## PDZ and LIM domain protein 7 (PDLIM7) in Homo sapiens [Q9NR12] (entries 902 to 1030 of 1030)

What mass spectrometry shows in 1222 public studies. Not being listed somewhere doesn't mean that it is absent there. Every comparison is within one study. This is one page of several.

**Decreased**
- hepatocellular carcinoma vs intrahepatic cholangiocarcinoma on normal liver, in fresh-frozen tumour tissue from patients with liver or bile duct cancers: 13× (n=6)
- liver metastasis vs normal adjacent colon mucosa, in liver tissue of patients with metastatic colorectal cancer vs colon tissue of patients with metastatic colorectal cancer: 2.2× (n=4)
- LNCaP prostate cancer cells vs benign RWPE-1 cells, both in MEM, in human LNCaP prostate cancer cells vs human RWPE-1 benign prostate epithelial cells: 2.9× (n=3)
- STARD7 shRNA knockdown vs control shRNA, in human MCF7 breast cancer cells: 1.5× (n=3)
- tamoxifen-resistant (TAMR) cells with 4-hydroxytamoxifen vs parental cells in normal medium, in human MCF7 breast cancer cells: 1.5× (n=3)
- formalin-fixed paraffin-embedded vs fresh frozen preservation, in WHO grade I meningioma tumour tissue from patients: 1.6× (n=8)
- FT709 (10 µM, 24 h) vs DMSO, in human MiaPaCa-2 pancreatic cancer cells: 1.7× (n=6)
- WEHI-092 (10 µM, 24 h) vs DMSO, in human MiaPaCa-2 pancreatic cancer cells: 1.6× (n=5)
- PMA (96 h) vs untreated, in human MO3.13 oligodendroglial cell line: 1.5× (n=3)
- PMA vs untreated, in human MO3.13 oligodendroglial cell line: 1.5× (n=3)
- day 10 vs day 1 of differentiation, with IGF1, in primary human myotubes differentiated in culture from skeletal muscle myoblasts in serum-free medium: 1.5× (n=4)
- radioresistant OE33R vs parental radiosensitive OE33P, in human OE33 oesophageal adenocarcinoma cells: 1.8× (n=4)
- sotorasib (3 days) vs DMSO, in human pancreatic ductal adenocarcinoma cells: 1.5× (n=3)
- STAU1 knockdown vs control, in human RD embryonal rhabdomyosarcoma cells: 1.7× (n=3)
- day 3 vs day 0 of neuronal induction, 2D culture, in human ReNcell neural stem cells differentiated into neurons: 1.3× (n=2)
- day 8 vs day 0 of neuronal induction, 2D culture, in human ReNcell neural stem cells differentiated into neurons: 1.8× (n=2)
- day 18 vs day 0 of neuronal induction, 2D culture, in human ReNcell neural stem cells differentiated into neurons: 1.3× (n=2)
- day 18 vs day 0 of neuronal induction, 3D culture, in human ReNcell neural stem cells differentiated into neurons: 2.1× (n=2)
- palbociclib alone (enlarged) vs palbociclib plus Torin1 for 6 days, in human RPE1 cells arrested in G1 with palbociclib: 1.4× (n=3)
- FLCN knockout vs FLCN wild-type, in human RPTEC/TERT1 renal proximal tubular epithelial cells: 3× (n=3)
- 10 µM TBBPS vs DMSO (8 days), in in vitro differentiated human SGBS adipocytes: 1.5× (n=4)
- heterozygous USP7 knockout vs wild type, differentiated, in human SH-SY5Y neuroblastoma cells: 1.8× (n=3)
- differentiated vs undifferentiated, wild type, in human SH-SY5Y neuroblastoma cells: 1.5× (n=3)
- 2 days after wounding vs 1 day after wounding, in full-thickness skin biopsies from leg wounds of healthy older adults: 1.4× (n=14)
- 7 days after wounding vs 1 day after wounding, in full-thickness skin biopsies from leg wounds of healthy older adults: 1.6× (n=14)
- FB23-2 (8 µM, 24 h) vs DMSO, in patient-derived SU-DIPGXIII diffuse midline glioma cells: quantified only in DMSO control (n=3)
- day 60 vs day 40, in intact dorsal forebrain-enriched telencephalic organoids grown from human H9 embryonic stem cells: 1.4× (n=3)
- day 90 vs day 60, in intact dorsal forebrain-enriched telencephalic organoids grown from human H9 embryonic stem cells: 1.4× (n=3)
- type B3 thymoma vs type A thymoma, in human thymus tissue: 2.4× (n=5)
- TBXT-inhibiting DARPin D4 vs control DARPin E3_5, both with non-targeting sgRNA, in human UM-Chor1 chordoma cells expressing Cas9: 1.7× (n=3)

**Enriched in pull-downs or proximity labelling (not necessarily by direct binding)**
- anti-PP4C vs IgG, control shRNA, in immunoprecipitates from human 59M ovarian cancer cells: quantified only in ctrl PP4C IP (n=3)
- KRAS G12V PhastID pull-down vs no-bait control, in PhastID proximity-labeling streptavidin pull-downs from human A549 cells: 3.3× (n=3)
- FLAG-PLIN5 pull-down vs FLAG-β-Gal pull-down, in anti-FLAG pull-downs from human AC16 cardiomyocytes: 3.8× (n=3)
- BirA-ADAR1 p150 vs BirA-GFP, untreated, in BioID proximity-labeling pull-downs from human Flp-In T-REx 293 cells: quantified only in p150 untreated (n=3)
- BirA-ADAR1 p150 vs BirA-GFP, both interferon alpha 2a treated, in BioID proximity-labeling pull-downs from human Flp-In T-REx 293 cells: quantified only in p150 IFN (n=3)
- BirA-ADAR1 p150 EAA mutant vs BirA-GFP, both interferon alpha 2a treated, in BioID proximity-labeling pull-downs from human Flp-In T-REx 293 cells: quantified only in p150 EAA IFN (n=3)
- wild-type iRhom2-3xHA pull-down vs GFP control, in anti-HA immunoprecipitates from human HEK293 cells stably expressing GFP or HA-tagged mouse iRhom2: 2.6× (n=3)
- EPOP C-terminal mutant pull-down vs GFP alone, in anti-FLAG pull-downs from human HEK293 cells stably expressing FLAG-HA-EPOP vs anti-FLAG pull-downs from human HEK293 cells stably expressing FLAG-HA-GFP: 5.3× (n=4)
- MAGOH-Δ37 pull-down vs anti-FLAG control, in anti-FLAG pull-downs from human HEK-293 cells: quantified only in MAGOH-Δ37 (n=3)
- TurboID-RNF10 (24 h) pull-down vs TurboID-eGFP (6 h induction) pull-down, in streptavidin pull-downs of biotinylated proteins from human HEK293 Flp-In cells expressing TurboID-RNF10 vs streptavidin pull-downs of biotinylated proteins from human HEK293 Flp-In cells expressing TurboID-eGFP: 3.1× (n=3)
- GlcNAz labeling vs no GlcNAz, in GlcNAz click-chemistry pull-downs from human HEK293T cells: 8.1× (n=3)
- FLAG-SCRIB pull-down vs control pull-down, in anti-FLAG pull-downs from human HEK293T cells: 16× (n=9)
- wild-type SNX17 C-terminal peptide pull-down vs L470G mutant peptide pull-down, in anti-streptavidin peptide pull-downs from human HEK293T cell lysate: 4.5× (n=3)
- Af1521 beads vs empty beads, with macrodomain 1 mutant PARP14 expressed, in Af1521 macrodomain pull-downs from human HEK293T cells expressing YFP-PARP14 vs empty control-bead pull-downs from human HEK293T cells expressing YFP-PARP14: quantified only in MD1 Af1521 (n=5, technical repeats)
- TurboID::SQSTM1 pull-down vs TurboID alone, in streptavidin pull-downs of biotinylated proteins from human HEK-293T cells transduced with lentiviral constructs: 12× (n=4)
- BirA-alpha-catenin pull-down vs BirA empty vector, in streptavidin pull-downs from human HLF hepatocellular carcinoma cells expressing doxycycline-induced BirA-tagged proteins: 13× (n=3)
- ATG7(2) pull-down vs empty vector pull-down, in anti-FLAG pull-downs from human Huh7 cells: 3.4× (n=3)
- ATG7(2) pull-down vs uninduced control pull-down, in anti-FLAG pull-downs from human Huh7 cells: 3.2× (n=3)
- BirA-KINDLIN3 vs wild type, both without added biotin, in streptavidin pull-downs from human NB4 promyelocytic leukemia cells differentiated with ATRA for 7 days: 2.1× (n=3)
- BirA*-KRasG12V pull-down vs BirA* alone, cells on plastic dishes, in streptavidin pull-downs from a human pancreatic cell line (KP4, Suit-2 or h6c7) expressing BirA* constructs: 3.4× (n=3)
- GFP-FAM111A wild type with doxycycline vs no doxycycline, in GFP-Trap pull-downs from human U2OS cells with doxycycline-inducible GFP-FAM111 constructs: 2.2× (n=3)
- FRS2-APEX2 pull-down vs FRS2-mNeonGreen no-APEX control, in serum-free medium, in streptavidin pull-downs of biotin-phenol-labeled proteins from human UW228 medulloblastoma cells expressing FRS2 fusions: 2.9× (n=3)

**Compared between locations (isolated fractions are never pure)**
- embryonal carcinoma cells vs foreskin fibroblasts, in Homo sapiens: 4.9× lower (n=3)
- primary adipocytes vs stromal vascular fraction, in Homo sapiens: 2.9× lower (n=7)
- blood outgrowth endothelial cells vs umbilical vein endothelial cells, both untreated, in Homo sapiens: 2× higher (n=3)
- CAF secretome vs colorectal cancer cell secretome, in Homo sapiens culture medium: 2.2× higher (n=9)
- cancer-associated fibroblasts vs cancer cell lines, in Homo sapiens: 5.5× higher (n=3)
- isolated cerebral vessels vs bulk cortical tissue, in cortical brain tissue of healthy adult humans: 24× higher (n=4)
- cultured fibroblasts vs cultured keratinocytes, in Homo sapiens: 3.1× higher (n=5)
- embryonic stem cells vs foreskin fibroblasts, in Homo sapiens: 9.4× lower (n=3)
- epithelium overlying fibroblastic foci vs IPF alveoli, in laser-capture microdissected formalin-fixed lung tissue from humans: 3.7× higher (n=11)
- fibroblasts vs embryonic stem cells, in Homo sapiens: 3.6× higher (n=3)
- fibroblastic focus vs adjacent alveoli, in Homo sapiens: 6.1× higher (n=6)
- fibroblastic foci vs IPF alveoli, in laser-capture microdissected formalin-fixed lung tissue from humans: 20× higher (n=12)
- fibroblasts vs iPSCs, in Homo sapiens: 4.5× higher (n=3)
- foreskin fibroblasts vs H9 embryonic stem cells, in Homo sapiens: 2.3× higher (n=3)
- foreskin fibroblasts vs HS980 embryonic stem cells, in Homo sapiens: 2.3× higher (n=3)
- nuclear vs cytoplasmic fraction, mock-infected, in Homo sapiens foreskin fibroblasts: 2.7× lower (n=3)
- tumor cell regions vs cancer-associated fibroblast regions, in Homo sapiens: 20× lower (n=3)
- immortalized HCMEC/D3 cells vs primary HBMVEC, in Homo sapiens: 1.9× lower (n=3)
- HCT116 vs HCT15 cells, both with BSA vehicle, in Homo sapiens: 2.8× higher (n=6)
- nuclear fraction vs cytoplasmic fraction, in Homo sapiens HEK293F cells: 2.3× higher (n=4)
- hepatic stellate cells vs hepatocytes, in Homo sapiens: quantified only in Stellate cells (n=3)
- HepG2 cells vs PH5CH hepatocytes, in Homo sapiens: 2.2× lower (n=3)
- HT-29 cells vs iPSCs, in Homo sapiens: 2.1× lower (n=3)
- Huh-7 Lunet hepatoma cells vs HEK293 cells, in Homo sapiens: 1.8× higher (n=4)
- HUVECs vs iPSCs, in Homo sapiens: 11× higher (n=3)
- KURAMOCHI vs OVSAHO cells, in Homo sapiens: 5× higher (n=6)
- KURAMOCHI vs NIHOVCAR3 cells, in Homo sapiens: 3.7× higher (n=6)
- KURAMOCHI vs CAOV3 cells, in Homo sapiens: 2.4× higher (n=6)
- blood vessels vs alveoli, in laser-microdissected formalin-fixed paraffin-embedded lung sections from people with idiopathic pulmonary fibrosis: 5.9× higher (n=3)
- nucleus vs whole cell input, in human neural stem cells: 1.9× higher (n=4)
- nucleus vs cytosol, in human neural stem cells: 2.5× higher (n=4)
- stroma vs tumor epithelium, in Homo sapiens: 7.3× higher (n=15)
- SCC-25 cells vs HSC-6 cells, in Homo sapiens: 3.7× higher (n=3)
- type II vs type I fibers, before training, in Homo sapiens skeletal muscle: 3.6× higher (n=12)
- type II vs type I fibers, before training, in Homo sapiens skeletal muscle: 2.2× higher (n=12)
- fast-twitch vs slow-twitch fibers, before training, in Homo sapiens skeletal muscle fibers: 2.8× higher (n=5)
- tumor cell compartment vs stroma compartment, primary tumor, in Homo sapiens: 18× lower (n=12)
- small extracellular vesicles vs cell lysate, in human SW480 colorectal cancer cells: 3.9× higher (n=3)
- large extracellular vesicles vs cell lysate, in human SW480 colorectal cancer cells: 3.7× higher (n=3)
- small membrane-bound remnants vs cell lysate, in human SW480 colorectal cancer cells: 2.7× higher (n=3)
- fibroblast-like synoviocytes vs mesenchymal stromal cells, in Homo sapiens: 4.4× lower (n=5)
- extracellular vesicles vs whole cell lysate, in Homo sapiens trophectoderm stem cells: 4.4× lower (n=6)
- type 2 vs type 1 fibres, before training, in Homo sapiens: 3× higher (n=4)

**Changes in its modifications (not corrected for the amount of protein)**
- K287 acetylation (Q9NR12): HDAC3 knockout with catalytically inactive HDAC3 vs wild type, in human HAP1 cells: 1.6× higher (n=3)
- K343 acetylation (Q9NR12): HDAC3 knockout with catalytically inactive HDAC3 vs wild type, in human HAP1 cells: 1.5× higher (n=3)
- K450 acetylation (Q9NR12): MS-275 (3 µM, 24 h) vs untreated, in human HAP1 cells: 1.6× higher (n=3)
- K450 acetylation (Q9NR12): HDAC3 knockout with catalytically inactive HDAC3 vs wild type, in human HAP1 cells: 1.7× higher (n=3)
- S109 phosphorylation (Q9NR12): CRP-XL (10 µg/ml, 5 min) vs resting, in washed blood platelets from healthy adult volunteers: 1.7× higher (n=5)
- S111 phosphorylation (Q9NR12): 10% serum (10 min) vs untreated, in human BT-474 cells: 13× lower (n=4)
- S111 phosphorylation (Q9NR12): 10% serum (10 min) vs untreated, in human cardiac myocytes (HCM) in culture: 1.8× lower (n=4)
- S111 phosphorylation (Q9NR12): 10% serum (10 min) vs untreated, in human DLD-1 cells: 6.6× lower (n=4)
- S111 phosphorylation (Q9NR12): 10% serum (10 min) vs untreated, in human MIA PaCa-2 cells: 3.7× lower (n=4)
- S111 phosphorylation (Q9NR12): 10% serum (10 min) vs untreated, in human ML-1 cells: 1.9× lower (n=4)
- S111 phosphorylation (Q9NR12): cisplatin for 24 h vs untreated, V5 control cells, in human OVCAR5 ovarian cancer cells: 2.3× lower (n=4)
- S111 phosphorylation (Q9NR12): USP7 inhibitor (4 h) vs untreated, in human retinal pigment epithelial cells: 2.3× higher (n=2)
- S111 phosphorylation (Q9NR12): okadaic acid vs untreated, in human retinal pigment epithelial cells: 2.3× higher (n=3)
- S111 phosphorylation (Q9NR12): DYRK1B-SFB overexpression (doxycycline, 36 h) vs DYRK1B control line, in human RPE1 epithelial cells: 1.6× higher (n=2)
- S203 phosphorylation (Q9NR12): CRP-XL (10 µg/ml, 5 min) vs resting, in washed blood platelets from healthy adult volunteers: 3× higher (n=5)
- S217 phosphorylation (Q9NR12): differentiated adipocytes (solvent) vs preadipocytes, in differentiated human SGBS adipocytes at day 12 vs human SGBS preadipocytes: 2.4× lower (n=4)
- S217 phosphorylation (Q9NR12): lipid-tethered Siglec-9 glycopolypeptide vs vehicle, both with LPS for 5 min, in CMAS knockout THP-1 macrophages stimulated with LPS: 1.5× higher (n=3)
- S247 phosphorylation (Q9NR12): Salmonella infection (30 min) vs uninfected, in human HCT116 cells: 1.7× lower (n=3)
- S247 phosphorylation (Q9NR12): Salmonella infection (2 h) vs uninfected, in human HCT116 cells: 2× lower (n=3)
- S247 phosphorylation (Q9NR12): 10% serum (10 min) vs untreated, in human ML-1 cells: 1.8× higher (n=4)
- S247 phosphorylation (Q9NR12): USP7 inhibitor (4 h) vs untreated, in human retinal pigment epithelial cells: 1.4× higher (n=2)
- S247 phosphorylation (Q9NR12): differentiated adipocytes (solvent) vs preadipocytes, in differentiated human SGBS adipocytes at day 12 vs human SGBS preadipocytes: quantified only in preadipocytes (n=4)
- S78 phosphorylation (Q9NR12): LB-100 (4 µM, 12 h) vs untreated, in human SW-480 colorectal adenocarcinoma cells: 5.2× higher (n=4)
- T161 phosphorylation (Q9NR12): 10% serum (10 min) vs untreated, in human cardiac myocytes (HCM) in culture: 2× higher (n=4)
- T205 phosphorylation (Q9NR12): CRP-XL (10 µg/ml, 5 min) vs resting, in washed blood platelets from healthy adult volunteers: 2.6× higher (n=5)
- T251 phosphorylation (Q9NR12): CRP-XL (10 µg/ml, 5 min) vs resting, in washed blood platelets from healthy adult volunteers: 2.2× higher (n=5)
- T251 phosphorylation (Q9NR12): 10% serum (10 min) vs untreated, in human cardiac myocytes (HCM) in culture: 3.3× higher (n=4)
- T251 phosphorylation (Q9NR12): 10% serum (10 min) vs untreated, in human ML-1 cells: 1.6× higher (n=4)
- T251 phosphorylation (Q9NR12): pancreatic tumor vs non-tumor tissue, in human pancreatic tissue: 3.7× higher (n=15)
- T251 phosphorylation (Q9NR12): DYRK1B-SFB overexpression (doxycycline, 36 h) vs DYRK1B control line, in human RPE1 epithelial cells: 2.3× higher (n=2)
- T251 phosphorylation (Q9NR12): DYRK1A(WT)-SFB overexpression vs parental, in human RPE-1 retinal pigment epithelial cells: 1.8× higher (n=4)
- T251 phosphorylation (Q9NR12): kinase-dead DYRK1A(K188R)-SFB vs wild-type DYRK1A-SFB overexpression, in human RPE-1 retinal pigment epithelial cells: 2.2× lower (n=4)
- T251 phosphorylation (Q9NR12): 2 µM rosiglitazone vs solvent control, in differentiated human SGBS adipocytes at day 12: 2.6× lower (n=4)
- T251 phosphorylation (Q9NR12): differentiated adipocytes (solvent) vs preadipocytes, in differentiated human SGBS adipocytes at day 12 vs human SGBS preadipocytes: 22× lower (n=4)